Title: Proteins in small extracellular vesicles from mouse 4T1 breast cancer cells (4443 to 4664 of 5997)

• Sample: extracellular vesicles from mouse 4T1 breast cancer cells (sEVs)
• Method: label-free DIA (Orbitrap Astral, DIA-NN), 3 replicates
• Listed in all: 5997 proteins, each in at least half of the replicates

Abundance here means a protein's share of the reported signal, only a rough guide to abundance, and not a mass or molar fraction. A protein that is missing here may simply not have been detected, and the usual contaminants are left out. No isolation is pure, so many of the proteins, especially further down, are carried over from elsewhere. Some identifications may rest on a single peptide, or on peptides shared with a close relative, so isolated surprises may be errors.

Gene	Protein name	Amount (ppm)	Found in	Known location
Mtx1	Metaxin-1	7.9	3/3	mitochondrion
Selenot	Thioredoxin reductase-like selenoprotein T	7.9	3/3	endoplasmic reticulum
Ccrl2	C-C chemokine receptor-like 2	7.9	3/3	cell membrane
H1-6	Histone H1t	7.9	3/3	nucleus and chromosome
Ghr	Growth hormone receptor	7.9	3/3	cell membrane and secreted
Tktl1	Transketolase-like protein 1	7.9	2/3	cytoplasm
Dpp7	Dipeptidyl peptidase 2	7.9	3/3	lysosome and cytoplasmic vesicle
Mrrf	Ribosome-recycling factor, mitochondrial	7.9	2/3	mitochondrion
Vps41	Vacuolar protein sorting-associated protein 41 homolog	7.9	3/3	endosome membrane and late endosome membrane
Tiam1	Rho guanine nucleotide exchange factor TIAM1	7.8	3/3	cell junction and cell membrane
Acbd5	Acyl-CoA-binding domain-containing protein 5	7.8	2/3	peroxisome
Mgat4a	Alpha-1,3-mannosyl-glycoprotein 4-beta-N-acetylglucosaminyltransferase A	7.8	3/3	Golgi and secreted
Pik3cb	Phosphatidylinositol 4,5-bisphosphate 3-kinase catalytic subunit beta isoform	7.8	3/3	cytoplasm and nucleus
Dapk2	Death-associated protein kinase 2	7.8	3/3	cytoplasm and cytoplasmic vesicle
Rbm28	RNA-binding protein 28	7.8	3/3	nucleus and nucleolus
Pbxip1	Pre-B-cell leukemia transcription factor-interacting protein 1	7.8	2/3	cytoplasm and cytoskeleton
Rbm8a	RNA-binding protein 8A	7.8	3/3	nucleus and cytoplasm
Ndufaf3	NADH dehydrogenase [ubiquinone] 1 alpha subcomplex assembly factor 3	7.8	3/3	nucleus and mitochondrion
Pecr	Peroxisomal trans-2-enoyl-CoA reductase	7.8	3/3	peroxisome
Med18	Mediator of RNA polymerase II transcription subunit 18	7.7	3/3	nucleus
Mndal	Myeloid cell nuclear differentiation antigen-like protein	7.7	3/3	nucleus
Arpc1a	Actin-related protein 2/3 complex subunit 1A	7.7	3/3	cytoplasm and cytoskeleton
Tcp11l1	T-complex protein 11-like protein 1	7.7	3/3	
Cdkn2c	Cyclin-dependent kinase 4 inhibitor C	7.7	3/3	
Klc2	Kinesin light chain 2	7.7	3/3	cytoplasm and cytoskeleton
Phlpp2	PH domain leucine-rich repeat-containing protein phosphatase 2	7.7	3/3	cytoplasm and membrane
Rnf2	E3 ubiquitin-protein ligase RING2	7.7	3/3	nucleus and cytoplasm
Cdipt	CDP-diacylglycerol--inositol 3-phosphatidyltransferase	7.7	3/3	endoplasmic reticulum and cell membrane
Tmed3	Transmembrane emp24 domain-containing protein 3	7.7	3/3	endoplasmic reticulum and Golgi
Srsf4	Serine/arginine-rich splicing factor 4	7.7	3/3	nucleus
Chaf1b	Chromatin assembly factor 1 subunit B	7.7	3/3	nucleus and cytoplasm
Virma	Protein virilizer homolog	7.7	3/3	nucleus and nucleoplasm
Slc36a1	Proton-coupled amino acid transporter 1	7.7	3/3	cell membrane and apical cell membrane
Tuba8	Tubulin alpha-8 chain	7.6	3/3	cytoplasm and cytoskeleton
Ect2	Protein ECT2	7.6	3/3	nucleus and cytoplasm
Raf1	RAF proto-oncogene serine/threonine-protein kinase	7.6	3/3	cytoplasm and cell membrane
Med6	Mediator of RNA polymerase II transcription subunit 6	7.6	3/3	nucleus
Fanci	Fanconi anemia group I protein homolog	7.6	3/3	nucleus and cytoplasm
Ptpmt1	Phosphatidylglycerophosphatase and protein-tyrosine phosphatase 1	7.6	3/3	mitochondrion
Rbck1	RanBP-type and C3HC4-type zinc finger-containing protein 1	7.6	3/3	
Riox1	Ribosomal oxygenase 1	7.6	3/3	nucleus and nucleolus
Oxnad1	Oxidoreductase NAD-binding domain-containing protein 1	7.6	3/3	
Rgs3	Regulator of G-protein signaling 3	7.6	3/3	cytoplasm and cell membrane
Pomgnt1	Protein O-linked-mannose beta-1,2-N-acetylglucosaminyltransferase 1	7.6	3/3	Golgi
Noc3l	Nucleolar complex protein 3 homolog	7.6	3/3	nucleus and nucleolus
Gabpa	GA-binding protein alpha chain	7.6	3/3	nucleus
Mtch1	Mitochondrial carrier homolog 1	7.6	3/3	mitochondrion
Ltbr	Tumor necrosis factor receptor superfamily member 3	7.6	3/3	membrane
Ppm1b	Protein phosphatase 1B	7.6	3/3	cytoplasm and cytosol
Mzt1	Mitotic-spindle organizing protein 1	7.6	3/3	cytoplasm and cytoskeleton
Nubp1	Cytosolic Fe-S cluster assembly factor NUBP1	7.6	3/3	cytoplasm and nucleus
Nip7	60S ribosome subunit biogenesis protein NIP7 homolog	7.6	3/3	nucleus and nucleolus
Faf2	FAS-associated factor 2	7.5	3/3	cytoplasm and lipid droplet
Agpat2	1-acyl-sn-glycerol-3-phosphate acyltransferase beta	7.5	3/3	endoplasmic reticulum
Vapb	Vesicle-associated membrane protein-associated protein B	7.5	3/3	endoplasmic reticulum
Vrk2	Serine/threonine-protein kinase VRK2	7.5	3/3	cytoplasm and endoplasmic reticulum
Smug1	Single-strand selective monofunctional uracil DNA glycosylase	7.5	3/3	nucleus
Armc1	Armadillo repeat-containing protein 1	7.5	3/3	cytoplasm and mitochondrion
Kctd12	BTB/POZ domain-containing protein KCTD12	7.5	3/3	presynaptic cell membrane and postsynaptic cell membrane
Tnfaip8	Tumor necrosis factor alpha-induced protein 8	7.5	3/3	cytoplasm
Casp1	Caspase-1	7.5	3/3	cytoplasm and cell membrane
Osbpl2	Oxysterol-binding protein-related protein 2	7.5	3/3	cytoplasm and cytosol
Sh3glb2	Endophilin-B2	7.5	3/3	cytoplasm
Wdr37	WD repeat-containing protein 37	7.5	3/3	cytoplasm and nucleus
Ndc80	Kinetochore protein NDC80 homolog	7.5	3/3	nucleus and chromosome
Cd2bp2	CD2 antigen cytoplasmic tail-binding protein 2	7.5	3/3	cytoplasm and nucleus
Helb	DNA helicase B	7.5	3/3	nucleus and cytoplasm
Atg16l1	Autophagy-related protein 16-1	7.5	3/3	cytoplasm and preautophagosomal structure membrane
DSCC1	Sister chromatid cohesion protein DCC1	7.5	3/3	nucleus
Dctpp1	dCTP pyrophosphatase 1	7.5	3/3	cytoplasm and cytosol
Ca3	Carbonic anhydrase 3	7.4	3/3	cytoplasm
Eya3	Protein phosphatase EYA3	7.4	3/3	cytoplasm and nucleus
Shroom2	Protein Shroom2	7.4	3/3	apical cell membrane and cell junction
Cmtr2	Cap-specific mRNA (nucleoside-2'-O-)-methyltransferase 2	7.4	3/3	nucleus and cytoplasm
Vav3	Guanine nucleotide exchange factor VAV3	7.4	3/3	
Tbc1d5	TBC1 domain family member 5	7.4	3/3	endosome membrane and cytoplasmic vesicle
Nes	Nestin	7.4	3/3	
Zyg11b	Protein zyg-11 homolog B	7.4	3/3	
Timm8a1	Mitochondrial import inner membrane translocase subunit Tim8 A	7.4	3/3	mitochondrion
Trim3	Tripartite motif-containing protein 3	7.4	3/3	cytoplasm and early endosome
Misp	Mitotic interactor and substrate of PLK1	7.4	3/3	cell junction and focal adhesion
Patl1	Protein PAT1 homolog 1	7.4	3/3	cytoplasm and p-body
Lrrc41	Leucine-rich repeat-containing protein 41	7.4	3/3	
Me2	NAD-dependent malic enzyme, mitochondrial	7.4	3/3	mitochondrion
Nif3l1	NIF3-like protein 1	7.4	3/3	cytoplasm and nucleus
Bltp1	Bridge-like lipid transfer protein family member 1	7.4	3/3	cell membrane and endoplasmic reticulum
Ncapg2	Condensin-2 complex subunit G2	7.4	3/3	nucleus
Ntpcr	Cancer-related nucleoside-triphosphatase homolog	7.4	3/3	
Jpt1	Jupiter microtubule associated homolog 1	7.4	3/3	nucleus and cytoplasm
Adh7	All-trans-retinol dehydrogenase [NAD(+)] ADH7	7.4	3/3	cytoplasm
Nudcd3	NudC domain-containing protein 3	7.4	3/3	
Tmem160	Transmembrane protein 160	7.4	3/3	mitochondrion
Cyth1	Cytohesin-1	7.4	3/3	cell membrane and cytoplasm
Adcy9	Adenylate cyclase type 9	7.3	3/3	cell membrane
Ttc38	Tetratricopeptide repeat protein 38	7.3	3/3	
Pxylp1	2-phosphoxylose phosphatase 1	7.3	3/3	Golgi
Snrpb2	U2 small nuclear ribonucleoprotein B''	7.3	3/3	nucleus
Fbxw2	F-box/WD repeat-containing protein 2	7.3	3/3	
Xiap	E3 ubiquitin-protein ligase XIAP	7.3	3/3	cytoplasm and nucleus
Ppa2	Inorganic pyrophosphatase 2, mitochondrial	7.3	3/3	mitochondrion
Ubp1	Upstream-binding protein 1	7.3	3/3	nucleus
Neu1	Sialidase-1	7.3	3/3	lysosome and cell membrane
Ddx50	ATP-dependent RNA helicase DDX50	7.3	3/3	nucleus and nucleolus
Spint2	Kunitz-type protease inhibitor 2	7.3	3/3	cell membrane and cytoplasm
Lypd3	Ly6/PLAUR domain-containing protein 3	7.3	3/3	cell membrane
Limk2	LIM domain kinase 2	7.3	3/3	cytoplasm and cytoskeleton
Ncln	BOS complex subunit NCLN	7.3	3/3	endoplasmic reticulum
Dicer1	Endoribonuclease Dicer	7.2	3/3	cytoplasm
Chkb	Choline/ethanolamine kinase	7.2	3/3	
Hip1r	Huntingtin-interacting protein 1-related protein	7.2	3/3	cytoplasm and perinuclear region
Cpn1	Carboxypeptidase N catalytic chain	7.2	3/3	secreted and extracellular space
Clptm1	Putative lipid scramblase CLPTM1	7.2	3/3	membrane
Heatr6	HEAT repeat-containing protein 6	7.2	3/3	
Exoc6	Exocyst complex component 6	7.2	3/3	cytoplasm and perinuclear region
Lrp8	Low-density lipoprotein receptor-related protein 8	7.2	3/3	cell membrane and secreted
Ehmt1	Histone-lysine N-methyltransferase EHMT1	7.2	3/3	nucleus and chromosome
Phc2	Polyhomeotic-like protein 2	7.2	3/3	nucleus
Srrm1	Serine/arginine repetitive matrix protein 1	7.2	3/3	nucleus
Svip	Small VCP/p97-interacting protein	7.2	3/3	membrane and smooth endoplasmic reticulum membrane
Wdr81	WD repeat-containing protein 81	7.2	3/3	early endosome membrane and late endosome membrane
Strip1	Striatin-interacting protein 1	7.2	3/3	cytoplasm
Ccdc120	Coiled-coil domain-containing protein 120	7.2	3/3	cytoplasm and cytoskeleton
Etfa	Electron transfer flavoprotein subunit alpha, mitochondrial	7.2	3/3	mitochondrion
Ptdss2	Phosphatidylserine synthase 2	7.2	3/3	endoplasmic reticulum and membrane
Uqcc1	Ubiquinol-cytochrome c reductase complex assembly factor 1	7.2	2/3	mitochondrion and cytoplasmic vesicle
Znf330	Zinc finger protein 330	7.2	3/3	nucleus and nucleolus
Uxt	Protein UXT	7.2	3/3	cytoplasm and nucleus
Kdm1b	Lysine-specific histone demethylase 1B	7.2	3/3	nucleus and chromosome
Smc5	Structural maintenance of chromosomes protein 5	7.2	3/3	nucleus and chromosome
Psmf1	Proteasome inhibitor PI31 subunit	7.2	3/3	cytoplasm and endoplasmic reticulum
Tmem185b	Transmembrane protein 185B	7.2	3/3	membrane
Syap1	Synapse-associated protein 1	7.2	3/3	cytoplasm and perinuclear region
Lpcat4	Lysophospholipid acyltransferase LPCAT4	7.1	3/3	endoplasmic reticulum
Ten1	CST complex subunit TEN1	7.1	3/3	nucleus and chromosome
Gnptab	N-acetylglucosamine-1-phosphotransferase subunits alpha/beta	7.1	3/3	Golgi
Stat2	Signal transducer and activator of transcription 2	7.1	3/3	cytoplasm and nucleus
Rhobtb1	Rho-related BTB domain-containing protein 1	7.1	3/3	
Ralgapa2	Ral GTPase-activating protein subunit alpha-2	7.1	3/3	cytoplasm
Sipa1l1	Signal-induced proliferation-associated 1-like protein 1	7.1	3/3	cytoplasm and cytoskeleton
Ptrhd1	Putative peptidyl-tRNA hydrolase PTRHD1	7.1	3/3	
Msi2	RNA-binding protein Musashi homolog 2	7	3/3	cytoplasm
Reck	Reversion-inducing cysteine-rich protein with Kazal motifs	7	3/3	cell membrane
Sgpl1	Sphingosine-1-phosphate lyase 1	7	3/3	endoplasmic reticulum
Rad51b	DNA repair protein RAD51 homolog 2	7	3/3	nucleus
Pmvk	Phosphomevalonate kinase	7	3/3	cytoplasm and cytosol
Ccl20	C-C motif chemokine 20	7	3/3	secreted
Dgkd	Diacylglycerol kinase delta	7	3/3	cell membrane and membrane
Ufsp2	Ufm1-specific protease 2	7	3/3	endoplasmic reticulum and cytoplasm
Rhpn2	Rhophilin-2	7	3/3	cytoplasm and perinuclear region
Tbce	Tubulin-specific chaperone E	7	3/3	cytoplasm and cytoskeleton
Sorbs2	Sorbin and SH3 domain-containing protein 2	7	3/3	cytoplasm and perinuclear region
Mprip	Myosin phosphatase Rho-interacting protein	7	3/3	cytoplasm and cytoskeleton
Ptges2	Prostaglandin E synthase 2	7	3/3	Golgi and nucleus
Plxnd1	Plexin-D1	7	3/3	cell membrane and cell projection
Map2	Microtubule-associated protein 2	7	3/3	cytoplasm and cytoskeleton
Calcoco1	Calcium-binding and coiled-coil domain-containing protein 1	7	3/3	cytoplasm and nucleus
Idh3g	Isocitrate dehydrogenase [NAD] subunit gamma 1, mitochondrial	7	3/3	mitochondrion
Dynlt3	Dynein light chain Tctex-type 3	7	3/3	nucleus and cytoplasm
Odr4	Protein odr-4 homolog	7	3/3	membrane
Txlna	Alpha-taxilin	7	3/3	
Sfr1	Swi5-dependent recombination DNA repair protein 1 homolog	7	3/3	nucleus
Tut7	Terminal uridylyltransferase 7	7	3/3	cytoplasm
Rab2b	Ras-related protein Rab-2B	6.9	3/3	cell membrane and endoplasmic reticulum
Ica1	Islet cell autoantigen 1	6.9	3/3	cytoplasm and cytosol
Erc1	ELKS/Rab6-interacting/CAST family member 1	6.9	3/3	cytoplasm and cytoskeleton
Rnaseh2a	Ribonuclease H2 subunit A	6.9	3/3	nucleus
Dync2h1	Cytoplasmic dynein 2 heavy chain 1	6.9	3/3	cytoplasm and cytoskeleton
Gvin1	Interferon-induced very large GTPase 1	6.9	3/3	cytoplasm and cytosol
Pitpnc1	Cytoplasmic phosphatidylinositol transfer protein 1	6.9	3/3	cytoplasm and nucleus
H2-T23	H-2 class I histocompatibility antigen, D-37 alpha chain	6.9	3/3	membrane
Ahctf1	Protein ELYS	6.9	3/3	chromosome and centromere
Scd2	Stearoyl-CoA desaturase 2	6.9	3/3	endoplasmic reticulum and microsome membrane
Lars2	Probable leucine--tRNA ligase, mitochondrial	6.9	3/3	mitochondrion
Mfsd5	Molybdate-anion transporter	6.9	3/3	cell membrane
Safb2	Scaffold attachment factor B2	6.9	3/3	cytoplasm and nucleus
Relt	Tumor necrosis factor receptor superfamily member 19L	6.9	3/3	cell membrane and cytoplasm
Efcab14	EF-hand calcium-binding domain-containing protein 14	6.9	3/3	
Ggct	Gamma-glutamylcyclotransferase	6.9	3/3	
Arl2bp	ADP-ribosylation factor-like protein 2-binding protein	6.8	3/3	cytoplasm and mitochondrion
Fpgt	Fucose-1-phosphate guanylyltransferase	6.8	3/3	cytoplasm
Tor1aip2	Torsin-1A-interacting protein 2	6.8	3/3	endoplasmic reticulum and nucleus
Dcp1a	mRNA-decapping enzyme 1A	6.8	3/3	cytoplasm and p-body
Psd3	PH and SEC7 domain-containing protein 3	6.8	3/3	cell membrane and cell projection
Cnnm2	Metal transporter CNNM2	6.8	3/3	cell membrane
Polr1d	DNA-directed RNA polymerases I and III subunit RPAC2	6.8	3/3	nucleus and nucleolus
Usp40	Ubiquitin carboxyl-terminal hydrolase 40	6.8	3/3	
Nagpa	N-acetylglucosamine-1-phosphodiester alpha-N-acetylglucosaminidase	6.8	3/3	Golgi
Urb1	Nucleolar pre-ribosomal-associated protein 1	6.8	3/3	nucleus and nucleolus
Cyb561a3	Lysosomal membrane ascorbate-dependent ferrireductase CYB561A3	6.8	3/3	late endosome membrane and lysosome
Kctd5	BTB/POZ domain-containing protein KCTD5	6.8	3/3	cytoplasm and cytosol
Ccnk	Cyclin-K	6.8	3/3	nucleus
Zdhhc18	Palmitoyltransferase ZDHHC18	6.8	3/3	Golgi
Ddx31	ATP-dependent DNA helicase DDX31	6.8	3/3	nucleus and nucleolus
Pcdh18	Protocadherin 18	6.8	3/3	cell membrane
Pdk3	[Pyruvate dehydrogenase (acetyl-transferring)] kinase isozyme 3, mitochondrial	6.8	3/3	mitochondrion
Dipk2a	Divergent protein kinase domain 2A	6.8	3/3	Golgi and cytoplasmic vesicle
Tmem184b	Transmembrane protein 184B	6.8	3/3	membrane
Il6ra	Interleukin-6 receptor subunit alpha	6.7	3/3	cell membrane and secreted
Polr2e	DNA-directed RNA polymerases I, II, and III subunit RPABC1	6.7	3/3	nucleus and nucleolus
Slc43a2	Large neutral amino acids transporter small subunit 4	6.7	3/3	cell membrane and basolateral cell membrane
Msmo1	Methylsterol monooxygenase 1	6.7	3/3	endoplasmic reticulum
Glyctk	Glycerate kinase	6.7	3/3	cytoplasm
Becn1	Beclin-1	6.7	3/3	cytoplasm and Golgi
Dync1i1	Cytoplasmic dynein 1 intermediate chain 1	6.7	3/3	cytoplasm and chromosome
Pak6	Serine/threonine-protein kinase PAK 6	6.7	3/3	cytoplasm and nucleus
Pcnt	Pericentrin	6.7	3/3	cytoplasm and cytoskeleton
Slc30a5	Proton-coupled zinc antiporter SLC30A5	6.7	3/3	Golgi and cytoplasmic vesicle
Slc35a2	UDP-galactose translocator	6.7	3/3	Golgi
Q3UE31	Uncharacterized protein KIAA0930 homolog	6.7	3/3	
Notum	Palmitoleoyl-protein carboxylesterase NOTUM	6.7	3/3	secreted
Ripk4	Receptor-interacting serine/threonine-protein kinase 4	6.7	3/3	cytoplasm and membrane
Pank2	Pantothenate kinase 2, mitochondrial	6.7	3/3	cytoplasm and cytosol
Ppp2r5b	Serine/threonine-protein phosphatase 2A 56 kDa regulatory subunit beta isoform	6.7	3/3	cytoplasm
Tbcc	Tubulin-specific chaperone C	6.7	3/3	cytoplasm
Rbm15	RNA-binding protein 15	6.6	3/3	nucleus and nucleoplasm
Plekhm2	Pleckstrin homology domain-containing family M member 2	6.6	3/3	cytoplasm and lysosome
Grb7	Growth factor receptor-bound protein 7	6.6	3/3	cytoplasm and cell projection
Ociad1	OCIA domain-containing protein 1	6.6	3/3	endosome
Ptpn14	Tyrosine-protein phosphatase non-receptor type 14	6.6	3/3	cytoplasm and cytoskeleton
Kdm5c	Lysine-specific demethylase 5C	6.6	3/3	nucleus
Irak1	Interleukin-1 receptor-associated kinase 1	6.6	3/3	cytoplasm and nucleus
Snx4	Sorting nexin-4	6.6	3/3	early endosome and early endosome membrane